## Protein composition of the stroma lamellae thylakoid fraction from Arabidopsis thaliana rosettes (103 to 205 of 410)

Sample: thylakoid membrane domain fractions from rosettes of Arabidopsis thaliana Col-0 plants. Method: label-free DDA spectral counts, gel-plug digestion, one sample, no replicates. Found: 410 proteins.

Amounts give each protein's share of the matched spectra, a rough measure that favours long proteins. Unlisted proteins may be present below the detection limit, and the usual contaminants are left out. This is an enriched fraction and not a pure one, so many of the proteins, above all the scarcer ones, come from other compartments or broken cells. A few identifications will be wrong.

rank	symbol	name	amount (%)	annotated in
103	RPL4	Large ribosomal subunit protein uL4c	0.23	plastid and chloroplast
104	ndhU	NAD(P)H-quinone oxidoreductase subunit U, chloroplastic	0.23	plastid and chloroplast
105	LTA2	Dihydrolipoyllysine-residue acetyltransferase component 4 of pyruvate dehydrogenase complex, chloroplastic	0.21	plastid and chloroplast
106	CLPC1	Chaperone protein ClpC1, chloroplastic	0.21	plastid and chloroplast
107	ALDH3I1	Aldehyde dehydrogenase family 3 member I1, chloroplastic	0.21	plastid and chloroplast
108	OHP2	Light-harvesting complex-like protein OHP2, chloroplastic	0.21	plastid and chloroplast
109	PSRP2	Small ribosomal subunit protein cS22	0.21	plastid and chloroplast
110	BCA1	Beta carbonic anhydrase 1, chloroplastic	0.21	plastid and chloroplast
111	ALB3	Inner membrane protein ALBINO3, chloroplastic	0.21	plastid and chloroplast
112	PSAG	Photosystem I reaction center subunit V, chloroplastic	0.21	plastid and chloroplast
113	At5g08670	ATP synthase subunit beta-1, mitochondrial	0.21	mitochondrion
114	PNSL4	Photosynthetic NDH subunit of lumenal location 4, chloroplastic	0.21	plastid and chloroplast
115	SCY1	Preprotein translocase subunit SCY1, chloroplastic	0.21	plastid and chloroplast
116	TUFA	Elongation factor Tu, chloroplastic	0.21	plastid and chloroplast
117	rpl2-A	Large ribosomal subunit protein uL2cz/uL2cy	0.21	plastid and chloroplast
118	PAP1	Probable plastid-lipid-associated protein 1, chloroplastic	0.21	plastid and chloroplast
119	LPA1	Protein LOW PSII ACCUMULATION 1, chloroplastic	0.19	plastid and chloroplast
120	CAC3	Acetyl-coenzyme A carboxylase carboxyl transferase subunit alpha, chloroplastic	0.19	plastid and chloroplast
121	STN7	Serine/threonine-protein kinase STN7, chloroplastic	0.19	plastid and chloroplast
122	FLU	Protein FLUORESCENT IN BLUE LIGHT, chloroplastic	0.19	plastid and chloroplast
123	RBCS-2B	Ribulose bisphosphate carboxylase small subunit 2B, chloroplastic	0.19	plastid and chloroplast
124	AT9943_LOCUS7	Pyruvate dehydrogenase E1 component subunit alpha	0.19	
125	At4g21280	16 kDa subunit of oxygen evolving system of photosystem II	0.19	
126	AAC1	ADP,ATP carrier protein 1, mitochondrial	0.19	mitochondrion
127	LHCB3	Chlorophyll a-b binding protein 3, chloroplastic	0.17	plastid and chloroplast
128	rps8	Small ribosomal subunit protein uS8c	0.17	plastid and chloroplast
129	VTE3	2-methyl-6-phytyl-1,4-hydroquinone methyltransferase, chloroplastic	0.17	plastid and chloroplast
130	CHLM	Magnesium protoporphyrin IX methyltransferase, chloroplastic	0.17	plastid and chloroplast
131	ndhN	NAD(P)H-quinone oxidoreductase subunit N, chloroplastic	0.17	plastid and chloroplast
132	RCA	Ribulose bisphosphate carboxylase/oxygenase activase, chloroplastic	0.17	plastid and chloroplast
133	At2g34460	Uncharacterized protein At2g34460, chloroplastic	0.17	plastid and chloroplast
134	ABC1K8	Protein ACTIVITY OF BC1 COMPLEX KINASE 8, chloroplastic	0.17	plastid and chloroplast
135	RPL15	Large ribosomal subunit protein uL15c	0.17	plastid and chloroplast
136	psbE	Cytochrome b559 subunit alpha	0.17	plastid and chloroplast
137	RPL29	Large ribosomal subunit protein uL29c	0.17	plastid and chloroplast
138	TGG1	Myrosinase 1	0.17	vacuole
139	PSBO2	Oxygen-evolving enhancer protein 1-2, chloroplastic	0.17	plastid and chloroplast
140	rps4	Small ribosomal subunit protein uS4c	0.17	plastid and chloroplast
141	AN1_LOCUS22495	Rubredoxin family protein	0.17	
142	MET1	Protein MET1, chloroplastic	0.17	plastid and chloroplast
143	KEA1	K(+) efflux antiporter 1, chloroplastic	0.17	plastid and chloroplast
144	AT9943_LOCUS5972	(thale cress) hypothetical protein	0.17	
145	RPL12A	Large ribosomal subunit protein bL12cz	0.16	plastid and chloroplast
146	rpl22	Large ribosomal subunit protein uL22c	0.16	plastid and chloroplast
147	PAO	Pheophorbide a oxygenase, chloroplastic	0.16	plastid and chloroplast
148	RPL11	Large ribosomal subunit protein uL11c	0.16	plastid and chloroplast
149	PNSL3	Photosynthetic NDH subunit of lumenal location 3, chloroplastic	0.16	plastid and chloroplast
150	PPL1	PsbP-like protein 1, chloroplastic	0.16	plastid and chloroplast
151	HHL1	Protein HHL1, chloroplastic	0.16	plastid and chloroplast
152	AXX17_At1g48980	(thale cress) hypothetical protein	0.16	
153	MPPbeta	Probable mitochondrial-processing peptidase subunit beta, mitochondrial	0.16	mitochondrion
154	MEE13.8	P-loop containing nucleoside triphosphate hydrolases superfamily protein	0.16	
155	CYP26-2	Peptidyl-prolyl cis-trans isomerase CYP26-2, chloroplastic	0.16	plastid and chloroplast
156	Y3IP1	Ycf3-interacting protein 1, chloroplastic	0.16	plastid and chloroplast
157	At4g02530	Thylakoid lumenal 16.5 kDa protein, chloroplastic	0.16	plastid and chloroplast
158	GAPB	Glyceraldehyde-3-phosphate dehydrogenase GAPB, chloroplastic	0.16	plastid and chloroplast
159	At1g17220	Translation initiation factor IF-2, chloroplastic	0.16	plastid and chloroplast
160	HSP70-6	Heat shock 70 kDa protein 6, chloroplastic	0.16	plastid and chloroplast
161	PAP3	Probable plastid-lipid-associated protein 3, chloroplastic	0.16	plastid and chloroplast
162	FLAP1	FLUCTUATING-LIGHT-ACCLIMATION protein 1, chloroplastic	0.16	plastid and chloroplast
163	EGY1	Probable zinc metalloprotease EGY1, chloroplastic	0.16	plastid and chloroplast
164	CHLG	Chlorophyll synthase, chloroplastic	0.14	plastid and chloroplast
165	rps2	Small ribosomal subunit protein uS2c	0.14	plastid and chloroplast
166	rpl14	Large ribosomal subunit protein uL14c	0.14	plastid and chloroplast
167	ndhK	NAD(P)H-quinone oxidoreductase subunit K, chloroplastic	0.14	plastid and chloroplast
168	ABC1K3	Protein ACTIVITY OF BC1 COMPLEX KINASE 3, chloroplastic	0.14	plastid and chloroplast
169	TL20.3	Thylakoid lumenal protein TL20.3, chloroplastic	0.14	plastid and chloroplast
170	At4g27700	Rhodanese-like domain-containing protein 14, chloroplastic	0.14	plastid and chloroplast
171	At4g13200	Uncharacterized protein At4g13200, chloroplastic	0.14	plastid and chloroplast
172	LHB1B1	Chlorophyll a-b binding protein, chloroplastic	0.14	
173	At5g38660/MBB18_21	Uncharacterized protein At5g38660/MBB18_21	0.14	
174	FBA1	Fructose-bisphosphate aldolase 1, chloroplastic	0.14	plastid and chloroplast
175	ndhA	NAD(P)H-quinone oxidoreductase subunit 1, chloroplastic	0.14	plastid and chloroplast
176	PSAK	Photosystem I reaction center subunit psaK, chloroplastic	0.14	plastid and chloroplast
177	TIC110	Protein TIC110, chloroplastic	0.14	plastid and chloroplast
178	PPH1	Protein phosphatase 2C 57	0.14	membrane and plastid
179	STR9	Rhodanese-like domain-containing protein 9, chloroplastic	0.14	plastid and chloroplast
180	ABC1K1	Protein ACTIVITY OF BC1 COMPLEX KINASE 1, chloroplastic	0.14	plastid and chloroplast
181	CCD4	Probable carotenoid cleavage dioxygenase 4, chloroplastic	0.14	plastid and chloroplast
182	RER4	Protein RETICULATA-RELATED 4, chloroplastic	0.14	plastid and chloroplast
183	FFC	Signal recognition particle subunit SRP54, chloroplastic	0.14	plastid and chloroplast
184	At1g50450	At1g50450/F11F12_20	0.14	
185	DVR	Divinyl chlorophyllide a 8-vinyl-reductase, chloroplastic	0.14	plastid and chloroplast
186	At5g48790	(thale cress) hypothetical protein	0.14	
187	MPPalpha1	Probable mitochondrial-processing peptidase subunit alpha-1, mitochondrial	0.14	mitochondrion
188	AN1_LOCUS8576	(thale cress) hypothetical protein	0.14	
189	At5g35170	Adenylate kinase 5, chloroplastic	0.14	plastid and chloroplast
190	CGL160	Protein CONSERVED ONLY IN THE GREEN LINEAGE 160, chloroplastic	0.14	plastid and chloroplast
191	PAP8	Probable plastid-lipid-associated protein 8, chloroplastic	0.12	plastid and chloroplast
192	CAO	Chlorophyllide a oxygenase, chloroplastic	0.12	plastid and chloroplast
193	RPL21	Large ribosomal subunit protein bL21c	0.12	plastid and chloroplast
194	PSB27-1	Photosystem II repair protein PSB27-H1, chloroplastic	0.12	plastid and chloroplast
195	RPL24	Large ribosomal subunit protein uL24c	0.12	plastid and chloroplast
196	STR11	Rhodanese-like domain-containing protein 11, chloroplastic	0.12	plastid and chloroplast
197	FC2	Ferrochelatase-2, chloroplastic	0.12	plastid and chloroplast
198	PSBR	Photosystem II 10 kDa polypeptide, chloroplastic	0.12	plastid and chloroplast
199	MPH1	Protein MAINTENANCE OF PSII UNDER HIGH LIGHT 1	0.12	plastid and chloroplast
200	STR10	Rhodanese-like domain-containing protein 10	0.12	membrane
201	petD	Cytochrome b6-f complex subunit 4	0.12	plastid and chloroplast
202	C24_LOCUS20762	Uncharacterized protein	0.12	
203	At3g47070	Uncharacterized protein At3g47070	0.12	
204	atpI	ATP synthase subunit a, chloroplastic	0.12	plastid and chloroplast
205	At1g65230	Transmembrane protein, putative (DUF2358)	0.12	